## Hspa8 Heat shock cognate 71 kDa protein in Rattus norvegicus [P63018]

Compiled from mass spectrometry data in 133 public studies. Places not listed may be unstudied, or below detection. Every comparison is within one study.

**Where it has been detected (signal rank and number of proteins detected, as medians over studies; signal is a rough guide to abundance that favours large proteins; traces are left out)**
thymus	no. 2 of 3800 (1 study)
oligodendrocyte precursor cells	no. 3 of 3400 (1 study)
ependymal cells	no. 2 of 1100 (1 study)
INS-1 cells	no. 7 of 5000 (1 study)
neurointermediate lobe of pituitary	no. 8 of 7400 (2 studies, 8 to 9)
RCS cells	no. 6 of 3400 (1 study)
cortical neurons	no. 6 of 3300 (2 studies)
medial prefrontal cortex	no. 7 of 4500 (1 study)
NR8383 macrophages	no. 4 of 1300 (1 study)
cultured neuronal cells	no. 11 of 6300 (1 study)
PC12 cells	no. 9 of 3600 (3 studies, 9 to 16)
INS-1 832/13 cells	no. 9 of 3200 (1 study)
NR8383 cells	no. 10 of 3700 (2 studies, 5 to 16)
hippocampus	no. 14 of 3800 (10 studies, middle half 10 to 18)
trigeminal ganglion	no. 16 of 4800 (1 study)
INS-1E cells	no. 18 of 6300 (2 studies, 5 to 32)
Sertoli cells	no. 16 of 4400 (1 study)
prostate	no. 16 of 3900 (1 study)
medial amygdala	no. 18 of 4500 (1 study)
brain	no. 16 of 3000 (8 studies, middle half 14 to 26)
astrocytes	no. 14 of 2200 (2 studies, 3 to 25)
visual cortex	no. 13 of 1900 (1 study)
spermatocytes	no. 20 of 4300 (1 study)
R28 cells	no. 20 of 4200 (1 study)
neocortex	no. 18 of 3300 (1 study)
heart primordium	no. 27 of 7200 (1 study)
nucleus accumbens	no. 24 of 5900 (2 studies, 6 to 43)
cardiac fibroblasts	no. 17 of 2800 (1 study)
frontal cortex	no. 26 of 5800 (2 studies, 7 to 44)
ovary	no. 21 of 2400 (1 study)
lateral septum	no. 27 of 3800 (1 study)
cardiomyocytes	no. 26 of 3500 (4 studies, 12 to 35)
colon	no. 22 of 1800 (1 study)
spermatids	no. 34 of 4200 (1 study)
spleen	no. 28 of 2600 (1 study)
bronchoalveolar lavage fluid	no. 12 of 470 (1 study)
lung	no. 46 of 6400 (2 studies, 39 to 52)
C6 cells	no. 18 of 1100 (2 studies, 13 to 24)
spinal cord	no. 45 of 5500 (4 studies, 39 to 160)
cerebellum molecular layer	no. 44 of 5100 (1 study)
cochlea	no. 29 of 2000 (1 study)
primitive heart tube	no. 57 of 7100 (1 study)
heart ventricle	no. 33 of 2100 (1 study)
cerebellar white matter	no. 53 of 4900 (1 study)
retina	no. 18 of 520 (2 studies, 17 to 18)
cardiomyocyte-neuron co-culture	no. 40 of 2500 (1 study)
spinal dorsal horn	no. 35 of 1700 (1 study)
kidney	no. 46 of 2900 (5 studies, 34 to 48)
bone marrow mesenchymal stromal cells	no. 78 of 7300 (1 study)
liver	no. 52 of 2900 (12 studies, middle half 27 to 74)
submandibular gland	no. 67 of 4700 (1 study)
testis	no. 59 of 2900 (3 studies, 34 to 61)
glomerulus	no. 90 of 6200 (1 study)
heart left ventricle	no. 74 of 3000 (6 studies, 35 to 130)
liver microtissues	no. 40 of 880 (1 study)
heart	no. 63 of 2100 (13 studies, middle half 50 to 93)
skeletal muscle	no. 60 of 1700 (1 study)
kidney tubules	no. 120 of 5900 (1 study)
muscle	no. 62 of 1400 (1 study)
plantaris muscle	no. 56 of 1100 (1 study)
primary hepatocytes	no. 78 of 2200 (1 study)
gastrocnemius muscle	no. 35 of 400 (1 study)
atrial cardiomyocytes	no. 120 of 4400 (1 study)
biotube graft	no. 94 of 1600 (1 study)
tibialis anterior muscle	no. 61 of 640 (1 study)
urine	no. 120 of 1900 (1 study)
right ventricle	no. 260 of 3200 (2 studies, 53 to 470)
tendon	no. 77 of 220 (1 study)
left atrium	no. 400 of 5600 (1 study)
right atrium	no. 440 of 5700 (1 study)
periodontal ligament	no. 84 of 190 (1 study)
left ventricle	no. 470 of 5400 (1 study)
blood	no. 260 of 1400 (1 study)

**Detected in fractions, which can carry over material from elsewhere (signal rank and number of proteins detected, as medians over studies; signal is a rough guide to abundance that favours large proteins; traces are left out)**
hippocampus, synaptoneurosomes	no. 5 of 3800 (1 study)
frontal cortex, synaptosomes	no. 9 of 6700 (1 study)
prefrontal cortex, synaptosol	no. 4 of 850 (1 study)
prefrontal cortex, non-synaptic mitochondria	no. 6 of 960 (1 study)
cultured neuronal cells, culture medium	no. 11 of 2900 (1 study)
PC12 cells, culture medium	no. 8 of 1600 (2 studies, 5 to 12)
cultured neurons, membranes	no. 11 of 2300 (1 study)
hippocampus, synaptosomes	no. 12 of 2100 (1 study)
striatum, membranes	no. 14 of 2400 (1 study)
INS-1E cells, cytoplasm	no. 31 of 6800 (1 study)
prefrontal cortex, cytosol	no. 14 of 1200 (2 studies, 13 to 14)
juxtamedullary renal cortex, depleted of abundant proteins	no. 18 of 1500 (1 study)
outer renal cortex, depleted of abundant proteins	no. 22 of 1500 (1 study)
NR8383 macrophages, culture medium	no. 15 of 540 (1 study)
INS-1E cells, nucleus	no. 70 of 9300 (1 study)
NR8383 cells, culture medium	no. 16 of 450 (1 study)
prefrontal cortex, synaptosomes	no. 33 of 1800 (1 study)
INS-1E cells, membranes	no. 80 of 9300 (1 study)
C6 cells, extracellular vesicles	no. 10 of 140 (1 study)
cardiomyocytes, membranes and myofilaments	no. 34 of 1500 (1 study)
L6 myoblasts, membranes	no. 72 of 6200 (1 study)
C6 cells, culture medium	no. 23 of 630 (1 study)
right ventricle, mitochondria	no. 47 of 2500 (1 study)
spleen, extracellular matrix extract	no. 31 of 480 (1 study)
neonatal ventricular myocytes, culture medium	no. 36 of 620 (1 study)
heart, mitochondria	no. 53 of 790 (1 study)
primary hepatocytes, culture medium	no. 62 of 720 (1 study)
spermatids, manchette	no. 100 of 1700 (1 study)
forebrain, nucleus	no. 74 of 850 (1 study)
precision-cut lung slices, culture medium	no. 44 of 220 (1 study)
brain, synaptic vesicles	no. 170 of 2300 (2 studies, 160 to 170)
cortical neurons, cell surface	no. 230 of 830 (1 study)

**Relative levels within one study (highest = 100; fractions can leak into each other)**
brain 100, kidney 64, liver 55, testis 47
fractions of INS-1E cells: cytoplasm 100, whole 41, nucleus 36, membranes 18

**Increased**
right cerebral cortex of adult rats; MCAO with 7 days reperfusion vs sham: 2.6-fold (n=4)
membrane-enriched fraction of rat L6 myoblast cell line differentiated into myotubes; 7-day myotubes vs undifferentiated myoblasts: 1.3-fold (n=3)

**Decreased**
C6 rat glioma cells; 2.5 µg/mL cannabidiol vs vehicle control: 1.8-fold (n=3)

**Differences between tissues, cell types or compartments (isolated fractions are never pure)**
Rattus norvegicus brain; synaptic vesicle fraction vs synaptosome fraction: 5.5-fold lower (n=3)
Rattus norvegicus; brain vs liver: 1.7-fold higher (n=3)
Rattus norvegicus INS-1E cells; cytoplasm vs total lysate: 1.7-fold higher (n=3)
Rattus norvegicus INS-1E cells; membrane fraction vs total lysate: 2.6-fold lower (n=3)
Rattus norvegicus; skeletal muscle vs liver, both fresh frozen: 1.6-fold higher (n=4)
Rattus norvegicus; testis vs liver, both fresh frozen: 1.7-fold lower (n=4)